Title: Plasminogen-binding protein PgbB (pgbB) in Helicobacter pylori [Q9ZKY5]

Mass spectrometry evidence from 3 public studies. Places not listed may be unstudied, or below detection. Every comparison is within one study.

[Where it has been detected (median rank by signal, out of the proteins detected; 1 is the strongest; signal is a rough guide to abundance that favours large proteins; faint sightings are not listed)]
* cultured cells — rank 440 of 1100 (3 studies, 440 to 530)

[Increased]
* trypsin shaving vs no trypsin, 10 min, unfixed cells, in shaving supernatant of live Helicobacter pylori strain J99 cells: quantified only in trypsin 10 min (n=4)
* trypsin shaving vs no trypsin, 20 min, unfixed cells, in shaving supernatant of live Helicobacter pylori strain J99 cells: quantified only in trypsin 20 min (n=4)
* trypsin shaving vs no trypsin, 30 min, unfixed cells, in shaving supernatant of live Helicobacter pylori strain J99 cells: quantified only in trypsin 30 min (n=4)
* trypsin shaving vs no trypsin, 10 min, PFA-fixed cells, in shaving supernatant of live Helicobacter pylori strain J99 cells: quantified only in fixed trypsin 10 (n=4)
* trypsin shaving vs no trypsin, 30 min, PFA-fixed cells, in shaving supernatant of live Helicobacter pylori strain J99 cells: quantified only in fixed trypsin 30 (n=4)